## Entamoeba histolytica EHI_039190 – Aldose reductase, putative

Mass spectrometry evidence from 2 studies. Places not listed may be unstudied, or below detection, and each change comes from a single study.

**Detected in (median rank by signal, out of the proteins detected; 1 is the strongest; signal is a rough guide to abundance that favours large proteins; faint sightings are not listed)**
cultured cells | rank 180 of 1800 (1 study)
3D intestinal model (Homo sapiens with Entamoeba histolytica) | rank 460 of 1200 (1 study)

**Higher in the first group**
3D intestinal tissue model of human colon | Entamoeba histolytica infection vs uninfected | quantified only in infected (n=3)